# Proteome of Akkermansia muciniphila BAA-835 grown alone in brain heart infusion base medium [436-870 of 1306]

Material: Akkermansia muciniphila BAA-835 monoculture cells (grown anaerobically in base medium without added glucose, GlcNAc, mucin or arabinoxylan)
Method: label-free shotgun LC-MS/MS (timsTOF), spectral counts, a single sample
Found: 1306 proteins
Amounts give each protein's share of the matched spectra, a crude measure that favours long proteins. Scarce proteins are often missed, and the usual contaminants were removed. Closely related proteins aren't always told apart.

CXU09_01215 (Uncharacterized protein): 730 ppm; CXT95_05800 (O-acetylhomoserine aminocarboxypropyltransferase): 730 ppm; CXT95_09350 (Phosphoesterase): 730 ppm; CXT95_08565 (Tetratricopeptide repeat protein): 690 ppm; CXT95_01495 (Sugar kinase): 690 ppm; plsX (Phosphate acyltransferase): 690 ppm; CXT95_03655 (NfeD-like C-terminal domain-containing protein): 690 ppm; CXT95_10430 (exo-alpha-sialidase): 690 ppm; CXT95_01305 (ATP/GTP-binding protein): 690 ppm; CXU09_00065 (Phage holin family protein): 690 ppm; rplA (Large ribosomal subunit protein uL1): 690 ppm.
CXT95_10440 (MFS transporter): 690 ppm; mreB (Cell shape-determining protein MreB): 690 ppm; fabD (Malonyl CoA-acyl carrier protein transacylase): 690 ppm; rplK (Large ribosomal subunit protein uL11): 690 ppm; CXU22_11920 (Hydrophobe/amphiphile efflux-1 family RND transporter): 690 ppm; CXU09_05180 (Uncharacterized protein): 690 ppm; CXT95_00355 (Penicillin-insensitive transglycosylase): 690 ppm; CXU09_02810 (AsmA-like C-terminal domain-containing protein): 690 ppm; CXT95_11495 (HD domain-containing protein): 690 ppm; CXU09_05865 (UDP-glucuronate decarboxylase): 690 ppm; argC (N-acetyl-gamma-glutamyl-phosphate reductase): 690 ppm.
murC (Multifunctional fusion protein): 690 ppm; CXT95_03595 (Thioredoxin domain-containing protein): 690 ppm; CXU09_10645 (Rubrerythrin): 690 ppm; CXT95_09875 (N-acetylneuraminate lyase): 690 ppm; lepA (Elongation factor 4): 690 ppm; CXT95_00765 (Bifunctional chorismate mutase/prephenate dehydratase): 690 ppm; CXT95_11900 (Alpha-galactosidase): 690 ppm; CXU09_11625 (Tetratricopeptide repeat protein): 690 ppm; CXU09_08305 (BexD/CtrA/VexA family polysaccharide export protein): 690 ppm; tpiA (Triosephosphate isomerase): 650 ppm; CXT95_11150 (Uncharacterized protein): 650 ppm.
CXT95_11345 (RRM domain-containing protein): 650 ppm; CXT95_08745 (Uncharacterized protein): 650 ppm; CXU09_06895 (Lipoprotein): 650 ppm; citB (Aconitate hydratase): 650 ppm; nuoH (NADH-quinone oxidoreductase subunit H): 650 ppm; CXT95_02650 (Nucleoid-associated protein CXT95_02650): 650 ppm; CXU09_11575 (Uncharacterized protein): 650 ppm; CXT95_02415 (HEAT repeat domain-containing protein): 650 ppm; CXT95_11925 (SAM-dependent methyltransferase): 650 ppm; atpG (ATP synthase gamma chain): 650 ppm; leuB (3-isopropylmalate dehydrogenase): 650 ppm.
CXT95_10705 (DUF3592 domain-containing protein): 650 ppm; CXT95_10040 (Uncharacterized protein): 650 ppm; dnaJ (Chaperone protein DnaJ): 650 ppm; sufB (Fe-S cluster assembly protein SufB): 650 ppm; CXT95_02820 (Uncharacterized protein): 650 ppm; murD (UDP-N-acetylmuramoylalanine--D-glutamate ligase): 650 ppm; CXU09_04035 (PpiC domain-containing protein): 650 ppm; CXT95_09660 (DUF4175 domain-containing protein): 650 ppm; mfd (Transcription-repair-coupling factor): 650 ppm; CXT95_03675 (Autotransporter domain-containing protein): 650 ppm; CXT95_06905 (GNAT family N-acetyltransferase): 650 ppm.
A0AAP8T935 (ABC transporter ATP-binding protein): 650 ppm; CXT95_07460 (Beta-galactosidase): 650 ppm; pyrD (Dihydroorotate dehydrogenase (quinone)): 650 ppm; ftsA (Cell division protein FtsA): 650 ppm; CXT95_04520 (Uncharacterized protein): 650 ppm; CXT95_02020 (ArsC family transcriptional regulator): 650 ppm; CXT95_04070 (exo-alpha-sialidase): 650 ppm; CXT95_07880 (RNA polymerase subunit sigma-24): 650 ppm; patB_1 (cysteine-S-conjugate beta-lyase): 650 ppm; CXU09_10680 (Anion transporter): 650 ppm; hypF (Carbamoyltransferase): 650 ppm.
CXU09_07010 (3-deoxy-8-phosphooctulonate synthase): 650 ppm; CXT95_07265 (C4-type zinc ribbon domain-containing protein): 650 ppm; CXT95_05650 (L,D-TPase catalytic domain-containing protein): 600 ppm; rplV (Large ribosomal subunit protein uL22): 600 ppm; CXT95_03010 (Sugar kinase): 600 ppm; iA-lipB (Octanoyltransferase): 600 ppm; CXT95_01835 (MCE family protein): 600 ppm; CXT95_09890 (Tetratricopeptide repeat protein): 600 ppm; CXT95_11030 (Band 7 domain-containing protein): 600 ppm; CXT95_10690 (Uncharacterized protein): 600 ppm; CXT95_08290 (Uncharacterized protein): 600 ppm.
adk (Adenylate kinase): 600 ppm; CXT95_05375 (Fe-S metabolism protein SufE): 600 ppm; nuoI (NADH-quinone oxidoreductase subunit I): 600 ppm; purN (Phosphoribosylglycinamide formyltransferase): 600 ppm; dapF (Diaminopimelate epimerase): 600 ppm; CXT95_08485 (OsmC family peroxiredoxin): 600 ppm; prfB (Peptide chain release factor 2): 600 ppm; CXT95_05795 (Pre-heme d1 synthase): 600 ppm; CXU09_04455 (Two component regulator propeller): 600 ppm; CXT95_10550 (beta-N-acetylhexosaminidase): 600 ppm; CXT95_03670 (4-alpha-glucanotransferase): 600 ppm.
CXT95_05640 (Uncharacterized protein): 600 ppm; CXT95_00770 (alpha-L-fucosidase): 600 ppm; AMLFYP55_00538 (Polymer-forming cytoskeletal): 600 ppm; CXT95_08755 (Integration host factor subunit beta): 600 ppm; ilvD (Dihydroxy-acid dehydratase): 600 ppm; CXU09_06275 (DNA polymerase III delta N-terminal domain-containing protein): 600 ppm; CXU09_01625 (Cytidyltransferase): 600 ppm; rpsQ (Small ribosomal subunit protein uS17): 600 ppm; uvrB (UvrABC system protein B): 600 ppm; CXT95_08820 (Threonylcarbamoyl-AMP synthase): 600 ppm; CXT95_00110 (chitinase): 600 ppm.
CXU09_12115 (Sulfatase): 600 ppm; dnaX (DNA polymerase III subunit gamma/tau): 600 ppm; CXT95_00190 (Uncharacterized protein): 600 ppm; CXT95_00565 (Glycosyltransferase family 1 protein): 600 ppm; CXT95_04940 (Uncharacterized protein): 560 ppm; CXT95_02970 (Uncharacterized protein): 560 ppm; CXT95_04185 (Type II secretion system protein): 560 ppm; CXT95_00350 (Zinc finger/thioredoxin putative domain-containing protein): 560 ppm; CXT95_03055 (M42 family peptidase): 560 ppm; CXT95_08830 (DUF177 domain-containing protein): 560 ppm; CXU09_04435 (CBS domain-containing protein): 560 ppm.
rplQ (Large ribosomal subunit protein bL17): 560 ppm; CXT95_08165 (ABC transporter ATP-binding protein): 560 ppm; rplE (Large ribosomal subunit protein uL5): 560 ppm; CXU09_09650 (Methylmalonyl Co-A mutase-associated GTPase MeaB): 560 ppm; CXT95_06195 (Probable transcriptional regulatory protein CXT95_06195): 560 ppm; CXT95_09905 (YbjN domain-containing protein): 560 ppm; galE (UDP-glucose 4-epimerase): 560 ppm; CXU09_05285 (Uncharacterized protein): 560 ppm; CXT95_07800 (16S rRNA (Guanine(966)-N(2))-methyltransferase RsmD): 560 ppm; CXT95_03315 (CHASE2 domain-containing protein): 560 ppm; CXT95_04780 (Uncharacterized protein): 560 ppm.
CXT95_01610 (PDZ domain-containing protein): 560 ppm; CXT95_01790 (Tubulin/FtsZ GTPase domain-containing protein): 560 ppm; nadE (Glutamine-dependent NAD(+) synthetase): 560 ppm; CXT95_10200 (Isocitrate dehydrogenase): 560 ppm; CXT95_02575 (Glycosyl transferase family 51 domain-containing protein): 560 ppm; CXT95_06885 (Flavin reductase): 560 ppm; groES (Co-chaperonin GroES): 560 ppm; CXU09_05845 (Delta-aminolevulinic acid dehydratase): 560 ppm; CXT95_08595 (Acyl-CoA thioesterase): 560 ppm; CXT95_03880 (nucleoside-diphosphate kinase): 560 ppm; CXU09_11075 (Sulfatase): 560 ppm.
CXU09_10525 (Efflux transporter periplasmic adaptor subunit): 560 ppm; CXT95_02925 (L-aspartate oxidase): 560 ppm; miaB (tRNA-2-methylthio-N(6)-dimethylallyladenosine synthase): 560 ppm; CXT95_07725 (SUF system FeS cluster assembly SufBD core domain-containing protein): 560 ppm; CXT95_10640 (cysteine-S-conjugate beta-lyase): 560 ppm; CXT95_05815 (Rhomboid family intramembrane serine protease): 560 ppm; CXT95_07785 (Polyphosphate kinase-2-related domain-containing protein): 560 ppm; CXU09_06925 (MnmC-like methyltransferase domain-containing protein): 560 ppm; argJ (Arginine biosynthesis bifunctional protein ArgJ): 560 ppm; CXT95_09545 (HNH Cas9-type domain-containing protein): 560 ppm; CXU22_00180 (VWFA domain-containing protein): 560 ppm.
rpsP (Small ribosomal subunit protein bS16): 520 ppm; CXU09_09710 (Dihydrofolate reductase): 520 ppm; rplM (Large ribosomal subunit protein uL13): 520 ppm; fcl (GDP-L-fucose synthase): 520 ppm; CXT95_05485 (Uncharacterized protein): 520 ppm; CXU09_09995 (DNA translocase FtsK): 520 ppm; CXT95_04150 (Anthranilate synthase component I family protein): 520 ppm; fabG (3-oxoacyl-[acyl-carrier-protein] reductase): 520 ppm; CXT95_10610 (Flavodoxin): 520 ppm; rplX (Large ribosomal subunit protein uL24): 520 ppm; rpsN (Small ribosomal subunit protein uS14): 520 ppm.
CXU09_09115 (Ferredoxin): 520 ppm; CXT95_04525 (Polymer-forming cytoskeletal protein): 520 ppm; CXT95_08580 (Glycosyltransferase RgtA/B/C/D-like domain-containing protein): 520 ppm; CXU09_08605 (Uncharacterized protein): 520 ppm; CXU09_05855 (DNA-binding response regulator): 520 ppm; CXU09_09980 (Rubrerythrin): 520 ppm; hisF (Imidazole glycerol phosphate synthase subunit HisF): 520 ppm; recJ (Single-stranded-DNA-specific exonuclease RecJ): 520 ppm; CXU09_02000 (Uncharacterized protein): 520 ppm; rplW (Large ribosomal subunit protein uL23): 520 ppm; infC (Translation initiation factor IF-3): 520 ppm.
CXU22_02955 (XRE family transcriptional regulator): 520 ppm; CXU09_10110 (Tat (Twin-arginine translocation) pathway signal sequence): 520 ppm; CXT95_11230 (Probable DNA 3'-5' helicase RecG): 520 ppm; leuS (Leucine--tRNA ligase): 520 ppm; CXT95_02825 (TolC family protein): 520 ppm; CXT95_04220 (Peptidase M60 domain-containing protein): 520 ppm; hppA (Putative K(+)-stimulated pyrophosphate-energized sodium pump): 520 ppm; CXT95_02000 (Sel1 repeat family protein): 520 ppm; metK (S-adenosylmethionine synthase): 520 ppm; sipV (Signal peptidase I): 520 ppm; purM (Phosphoribosylformylglycinamidine cyclo-ligase): 520 ppm.
CXT95_01525 (Uncharacterized protein): 520 ppm; CXT95_03090 (DNA-binding response regulator): 520 ppm; lptB (LPS export ABC transporter ATP-binding protein): 520 ppm; CXT95_06220 (DUF1015 domain-containing protein): 520 ppm; ddl (D-alanine--D-alanine ligase): 520 ppm; ispG (4-hydroxy-3-methylbut-2-en-1-yl diphosphate synthase (flavodoxin)): 520 ppm; carB (Carbamoyl phosphate synthase large chain): 520 ppm; asnS (Asparagine--tRNA ligase): 520 ppm; CXT95_02340 (PDZ domain-containing protein): 520 ppm; hisS (Histidine--tRNA ligase): 520 ppm; CXT95_02250 (Alpha/beta hydrolase): 520 ppm.
CXT95_10510 (Class I SAM-dependent rRNA methyltransferase): 520 ppm; CXT95_04705 (N-acetylneuraminate epimerase): 520 ppm; CXT95_03815 (Fibronectin type-III domain-containing protein): 520 ppm; CXT95_00595 (protein-tyrosine-phosphatase): 520 ppm; CXT95_04695 (Histidinol-phosphatase): 520 ppm; CXU09_02140 (YicC family protein): 520 ppm; CXT95_07900 (SGNH hydrolase-type esterase domain-containing protein): 520 ppm; CXT95_04630 (Glycosyl hydrolase family 98 putative carbohydrate-binding module domain-containing protein): 520 ppm; CXU22_11025 (Uncharacterized protein): 520 ppm; CXT95_05910 (Gamma carbonic anhydrase family protein): 520 ppm; CXU09_08780 (Uncharacterized protein): 520 ppm.
CXU09_03900 (HD/PDEase domain-containing protein): 520 ppm; CXT95_10740 (DUF58 domain-containing protein): 520 ppm; CXT95_10595 (Flavodoxin family protein): 470 ppm; CXT95_10315 (Metallophosphoesterase): 470 ppm; hisD (Histidinol dehydrogenase): 470 ppm; CXT95_03865 (Prepilin-type N-terminal cleavage/methylation domain-containing protein): 470 ppm; CXU22_12500 (Homoserine dehydrogenase): 470 ppm; CXU09_05220 (Uncharacterized protein): 470 ppm; gatB (Aspartyl/glutamyl-tRNA(Asn/Gln) amidotransferase subunit B): 470 ppm; CXU09_00725 (non-specific serine/threonine protein kinase): 470 ppm; CXT95_10600 (Gamma-carboxymuconolactone decarboxylase): 470 ppm.
CXT95_06260 (Beta-glucanase): 470 ppm; CXT95_07805 (3-deoxy-D-manno-octulosonic acid transferase): 470 ppm; argS (Arginine--tRNA ligase): 470 ppm; CXU09_06295 (TrkA family potassium uptake protein): 470 ppm; CXT95_11745 (Dihydrolipoamide acetyltransferase component of pyruvate dehydrogenase complex): 470 ppm; CXT95_00545 (Glycosyl transferase family 1): 470 ppm; CXU22_00135 (Alpha-glucan family phosphorylase): 470 ppm; CXT95_00345 (Nicotinate-nucleotide adenylyltransferase): 470 ppm; mutS (DNA mismatch repair protein MutS): 470 ppm; CXT95_03130 (2-iminoacetate synthase ThiH): 470 ppm; CXT95_05200 (NADPH-dependent assimilatory sulfite reductase hemoprotein subunit): 470 ppm.
CXU09_09320 (Methionine synthase): 470 ppm; CXU09_06615 (Bifunctional oligoribonuclease/PAP phosphatase NrnA): 470 ppm; lgt (Phosphatidylglycerol--prolipoprotein diacylglyceryl transferase): 470 ppm; CXT95_10180 (MBL fold metallo-hydrolase): 470 ppm; rseP (Zinc metalloprotease): 470 ppm; CXT95_09645 (Uncharacterized protein): 470 ppm; CXT95_07905 (Sialate O-acetylesterase domain-containing protein): 470 ppm; CXT95_08195 (Alkaline phosphatase family protein): 470 ppm; CXT95_11250 (Oxidoreductase): 470 ppm; A0A2N8HCC5 (Tryptophan synthase beta chain): 470 ppm; bioD (ATP-dependent dethiobiotin synthetase BioD): 470 ppm.
CXT95_11480 (SGNH/GDSL hydrolase family protein): 470 ppm; CXT95_06030 (Lipoprotein): 470 ppm; CXT95_11875 (Anaerobic ribonucleoside-triphosphate reductase activating protein): 470 ppm; CXT95_03140 (Peptidase M43 pregnancy-associated plasma-A domain-containing protein): 470 ppm; CXT95_09910 (Efflux RND transporter periplasmic adaptor subunit): 470 ppm; AMLFYP55_00030 (Colicin uptake protein TolQ): 470 ppm; CXT95_11670 (Uncharacterized protein): 470 ppm; alr (Alanine racemase): 470 ppm; hisI (Phosphoribosyl-AMP cyclohydrolase): 470 ppm; CXU09_05670 (G domain-containing protein): 470 ppm; CXU09_05860 (histidine kinase): 470 ppm.
CXU09_04630 (Nitrate/sulfonate/bicarbonate ABC transporter ATP-binding protein): 470 ppm; CXT95_05040 (Mechanosensitive ion channel family protein): 470 ppm; CXT95_00330 (Carbohydrate-selective porin OprB): 470 ppm; CXT95_00425 (Glycoside hydrolase family 16 protein): 470 ppm; CXU09_00785 (TIGR00282 family metallophosphoesterase): 430 ppm; dapA (4-hydroxy-tetrahydrodipicolinate synthase): 430 ppm; CXU09_09630 (Antitoxin SocA-like Panacea domain-containing protein): 430 ppm; rpsI (Small ribosomal subunit protein uS9): 430 ppm; thiG (Thiazole synthase): 430 ppm; trpS (Tryptophan--tRNA ligase): 430 ppm; CXT95_06830 (Lipopolysaccharide-assembly): 430 ppm.
CXT95_07270 (3'-5' exonuclease domain-containing protein): 430 ppm; efp (Elongation factor P): 430 ppm; pyrE (Orotate phosphoribosyltransferase): 430 ppm; CXT95_10100 (CvpA family protein): 430 ppm; CXT95_01515 (HlyD family secretion protein): 430 ppm; CXT95_07280 (Nucleoside triphosphate pyrophosphohydrolase): 430 ppm; nuoB (NADH-quinone oxidoreductase subunit B): 430 ppm; CXU09_11010 (DNA topoisomerase (ATP-hydrolyzing)): 430 ppm; ligA (DNA ligase): 430 ppm; CXT95_08555 (YjgP/YjgQ family permease): 430 ppm; rplT (Large ribosomal subunit protein bL20): 430 ppm.
CXT95_07170 (ABC transporter ATP-binding protein): 430 ppm; CXT95_06815 (Uncharacterized protein): 430 ppm; cmk (Cytidylate kinase): 430 ppm; CXU09_08830 (TonB family protein): 430 ppm; CXT95_02800 (Ancillary SecYEG translocon subunit/Cell division coordinator CpoB TPR domain-containing protein): 430 ppm; CXT95_08445 (NERD domain-containing protein): 430 ppm; CXT95_03685 (50S ribosomal protein L11 methyltransferase): 430 ppm; raiA (Ribosome hibernation promoting factor): 430 ppm; rpmA (Large ribosomal subunit protein bL27): 430 ppm; mraZ (Transcriptional regulator MraZ): 430 ppm; CXT95_03795 (Polyprenyl synthetase family protein): 430 ppm.
CXU09_11325 (Pirin family protein): 430 ppm; CXU09_04505 (HlyC/CorC family transporter): 430 ppm; pdxH (Pyridoxamine 5'-phosphate oxidase): 430 ppm; CXT95_07425 (Biopolymer transporter ExbD): 430 ppm; CXT95_07475 (Uncharacterized protein): 430 ppm; CXT95_02555 (Mannose-6-phosphate isomerase): 430 ppm; CXT95_08025 (CinA-like protein): 430 ppm; CXT95_11295 (LysM domain-containing protein): 430 ppm; CXU09_09835 (CBS domain-containing protein): 430 ppm; CXU09_12095 (STAS domain-containing protein): 430 ppm; exbB (Biopolymer transport protein ExbB): 430 ppm.
rpsM (Small ribosomal subunit protein uS13): 430 ppm; CXT95_06960 (Autotransporter domain-containing protein): 430 ppm; dnaB (Replicative DNA helicase): 430 ppm; nadK (NAD kinase): 430 ppm; suhB (Inositol-1-monophosphatase): 430 ppm; CXU09_01795 (DNA 3'-5' helicase): 430 ppm; rpsT (Small ribosomal subunit protein bS20): 430 ppm; CXT95_01335 (Universal stress protein): 430 ppm; CXT95_08650 (Uncharacterized protein): 430 ppm; CXT95_09685 (S-adenosylmethionine-dependent methyltransferase domain-containing protein): 430 ppm; trmB (tRNA (guanine-N(7)-)-methyltransferase): 390 ppm.
CXT95_07320 (Prepilin-type N-terminal cleavage/methylation domain-containing protein): 390 ppm; CXT95_07875 (Uncharacterized protein): 390 ppm; CXU09_06760 (GH16 domain-containing protein): 390 ppm; CXT95_09535 (Rrf2 family transcriptional regulator): 390 ppm; CXT95_07855 (Lipoprotein): 390 ppm; CXT95_10415 (Metal-sensitive transcriptional repressor): 390 ppm; CXT95_04000 (PD-(D/E)XK nuclease family protein): 390 ppm; CXT95_10715 (Uncharacterized protein): 390 ppm; folD (Bifunctional protein FolD): 390 ppm; CXT95_09190 (KH domain-containing protein): 390 ppm; CXT95_03665 (Lipoprotein): 390 ppm.
alr1 (Alanine racemase): 390 ppm; CXU09_10075 (Bacterial sugar transferase domain-containing protein): 390 ppm; CXU09_08180 (Mucin desulfatase): 390 ppm; rplR (Large ribosomal subunit protein uL18): 390 ppm; CXT95_08770 (NUDIX domain-containing protein): 390 ppm; CXT95_00295 (DUF4870 domain-containing protein): 390 ppm; AMLFYP55_01247 (Neutral zinc metallopeptidase): 390 ppm; CXT95_11695 (Putative beta-lactamase-inhibitor-like PepSY-like domain-containing protein): 390 ppm; rsfS (Ribosomal silencing factor RsfS): 390 ppm; CXU09_02105 (3-dehydroquinate dehydratase): 390 ppm; CXT95_05320 (YqgE/AlgH family protein): 390 ppm.
CXT95_07645 (DUF5069 domain-containing protein): 390 ppm; CXU09_04430 (Sigma-54-dependent Fis family transcriptional regulator): 390 ppm; CXU09_01605 (TIGR00268 family protein): 390 ppm; CXU09_04225 (Prephenate dehydrogenase/arogenate dehydrogenase family protein): 390 ppm; CXU09_10105 (4Fe-4S ferredoxin-type domain-containing protein): 390 ppm; CXT95_04465 (FAD-binding oxidoreductase): 390 ppm; CXT95_08335 (beta-N-acetylhexosaminidase): 390 ppm; dacA (Diadenylate cyclase): 390 ppm; CXT95_00315 (DUF4405 domain-containing protein): 390 ppm; CXU09_06080 (ABC transporter ATP-binding protein): 390 ppm; CXT95_11460 (Glycosyltransferase): 390 ppm.
CXT95_04485 (phosphoglycolate phosphatase): 390 ppm; CXU09_05440 (SAM-dependent MTase RsmB/NOP-type domain-containing protein): 390 ppm; CXT95_06895 (1-acyl-sn-glycerol-3-phosphate acyltransferase): 390 ppm; CXT95_06925 (Protein kinase domain-containing protein): 390 ppm; CXT95_02835 (Ankyrin repeat domain-containing protein): 390 ppm; CXT95_05425 (Uncharacterized protein): 390 ppm; cysN (Sulfate adenylyltransferase subunit 1): 390 ppm; CXT95_04350 (Guanylate kinase): 390 ppm; CXU09_01395 (Phosphate transporter): 390 ppm; murF (UDP-N-acetylmuramoyl-tripeptide--D-alanyl-D-alanine ligase): 390 ppm; CXU09_10520 (Hydrophobe/amphiphile efflux-1 family RND transporter): 390 ppm.
CXU09_10660 (DUF4861 domain-containing protein): 390 ppm; menB (1,4-dihydroxy-2-naphthoyl-CoA synthase): 390 ppm; CXT95_01930 (M23ase beta-sheet core domain-containing protein): 390 ppm; CXT95_02300 (Beta-lactamase): 390 ppm; CXT95_09880 (Uncharacterized protein): 340 ppm; CXU09_02430 (DUF6268 domain-containing protein): 340 ppm; CXU09_01705 (Helicase): 340 ppm; CXU09_01980 (Prepilin-type N-terminal cleavage/methylation domain-containing protein): 340 ppm; lspA (Lipoprotein signal peptidase): 340 ppm; nnrD (ADP-dependent (S)-NAD(P)H-hydrate dehydratase): 340 ppm; CXT95_06475 (LysM peptidoglycan-binding domain-containing protein): 340 ppm.
hemL (Glutamate-1-semialdehyde 2,1-aminomutase): 340 ppm; CXT95_01530 (RND transporter): 340 ppm; CXT95_03745 (NADH-quinone oxidoreductase subunit J): 340 ppm; CXT95_05585 (Cupin domain-containing protein): 340 ppm; CXU09_10100 (ABC transporter): 340 ppm; ilvE (Branched-chain-amino-acid aminotransferase): 340 ppm; CXT95_05290 (Lrp/AsnC family transcriptional regulator): 340 ppm; rpsJ (Small ribosomal subunit protein uS10): 340 ppm; A0AAP8T8Y5 (Lipid A deacylase LpxR family protein): 340 ppm; CXT95_04700 (Uncharacterized protein): 340 ppm; CXT95_07395 (Type-4 uracil-DNA glycosylase): 340 ppm.
CXU09_05330 (AsnC family transcriptional regulator): 340 ppm; CXT95_02815 (AcrB/AcrD/AcrF family protein): 340 ppm; trpB_1 (Tryptophan synthase beta chain): 340 ppm; prfA (Peptide chain release factor 1): 340 ppm; CXU09_02995 (Aminopeptidase): 340 ppm; yidC (Membrane protein insertase YidC): 340 ppm; CXT95_11820 (Alkaline phosphatase): 340 ppm; CXT95_08285 (Tetratricopeptide repeat protein): 340 ppm; CXT95_08360 (Uncharacterized protein): 340 ppm; folE2 (GTP cyclohydrolase FolE2): 340 ppm; fabF (3-oxoacyl-[acyl-carrier-protein] synthase 2): 340 ppm.
CXT95_10135 (Glycosyltransferase family 25 protein): 340 ppm; CXT95_04480 (Right handed beta helix domain-containing protein): 340 ppm; CXU09_10225 (Glycosyltransferase family 8 protein): 340 ppm; CXU22_00395 (KH domain-containing protein): 340 ppm; CXT95_09465 (MBL fold metallo-hydrolase): 340 ppm; CXT95_01715 (SLA1 homology domain-containing protein): 340 ppm; CXT95_01600 (Agmatine deiminase family protein): 340 ppm; CXT95_00850 (Glycosyl hydrolase family 98 putative carbohydrate-binding module domain-containing protein): 340 ppm; CXT95_01710 (VWFA domain-containing protein): 340 ppm; CXT95_04065 (Ankyrin repeat domain-containing protein): 340 ppm; CXT95_05705 (Acetolactate synthase small subunit): 340 ppm.
CXT95_07710 (Sulfatase): 340 ppm; CXT95_11635 (Peptidase M60 domain-containing protein): 340 ppm; CXU09_00220 (Transcriptional regulator): 340 ppm; CXU09_01675 (Glycosyltransferase 2-like domain-containing protein): 340 ppm; larC (Pyridinium-3,5-bisthiocarboxylic acid mononucleotide nickel insertion protein): 340 ppm; CXU09_04900 (PDZ domain-containing protein): 340 ppm; CXU09_08865 (Chorismate-utilising enzyme C-terminal domain-containing protein): 340 ppm; pyrC (Dihydroorotase): 340 ppm; CXU09_02975 (Autotransporter domain-containing protein): 340 ppm; CXU09_08145 (PDZ domain-containing protein): 340 ppm; CXU09_09645 (beta-N-acetylhexosaminidase): 340 ppm.
CXT95_04205 (Sigma-70 family RNA polymerase sigma factor): 340 ppm; CXT95_09885 (NAD(P)-dependent oxidoreductase): 340 ppm; murA (UDP-N-acetylglucosamine 1-carboxyvinyltransferase): 340 ppm; CXT95_08050 (Signal recognition particle-docking protein FtsY): 340 ppm; CXT95_00210 (Quinolinate synthase): 340 ppm; CXT95_00570 (Glycosyltransferase family 4 protein): 340 ppm; CXT95_08120 (D,D-heptose 1,7-bisphosphate phosphatase): 300 ppm; rpmB (Large ribosomal subunit protein bL28): 300 ppm; CXT95_06165 (Uncharacterized protein): 300 ppm; CXU22_00575 (Peptide ABC transporter ATP-binding protein): 300 ppm; CXU09_09265 (12-oxophytodienoate reductase): 300 ppm.
aroC (Chorismate synthase): 300 ppm; CXU09_11120 (TIGR01777 family protein): 300 ppm; CXU09_07905 (6-carboxy-5,6,7,8-tetrahydropterin synthase): 300 ppm; CXU09_06590 (Glycosyltransferase family 9 protein): 300 ppm; CXU09_00730 (Sporulation initiation inhibitor Soj): 300 ppm; CXU09_01850 (HAD family hydrolase): 300 ppm; clpP (ATP-dependent Clp protease proteolytic subunit): 300 ppm; CXT95_08385 (Uncharacterized protein): 300 ppm; CXT95_11805 (ACT domain-containing protein): 300 ppm; CXT95_10070 (Tetratricopeptide repeat protein): 300 ppm; CXT95_00540 (Group 1 glycosyl transferase): 300 ppm.
CXT95_05325 (Pyridoxal phosphate homeostasis protein): 300 ppm; ftsQ (Putative cell division protein ftsQ): 300 ppm; CXT95_07295 (Acyl-CoA thioesterase): 300 ppm; gpsA (Glycerol-3-phosphate dehydrogenase): 300 ppm; bioB (Biotin synthase): 300 ppm; map (Methionine aminopeptidase): 300 ppm; metF (Methylenetetrahydrofolate reductase): 300 ppm; CXU09_09190 (Uncharacterized protein): 300 ppm; CXT95_10635 (Ferredoxin): 300 ppm; CXU09_10315 (Alpha-N-acetylgalactosaminidase): 300 ppm; CXU09_01965 (BPL/LPL catalytic domain-containing protein): 300 ppm.
CXT95_06050 (Nodulation protein L): 300 ppm; yejB (Inner membrane ABC transporter permease protein YejB): 300 ppm; fmt (Methionyl-tRNA formyltransferase): 300 ppm; CXU09_04210 (FtsX-like permease family protein): 300 ppm; CXU09_02260 (Phytoene/squalene synthase family protein): 300 ppm; bioA (Adenosylmethionine-8-amino-7-oxononanoate aminotransferase): 300 ppm.